== Cer 18:0;O2/25:0 ==

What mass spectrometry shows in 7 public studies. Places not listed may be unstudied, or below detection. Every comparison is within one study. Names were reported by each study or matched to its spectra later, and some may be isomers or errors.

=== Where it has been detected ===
- blood plasma (Homo sapiens) — 3 studies
- stool (Homo sapiens) — 1 study
- lung (Mus musculus) — 1 study
- lung (Mus musculus with Mycobacterium tuberculosis) — 1 study
- liver (Mus musculus) — 1 study
- liver tumor (Mus musculus) — 1 study
- blood serum (Rattus norvegicus) — 1 study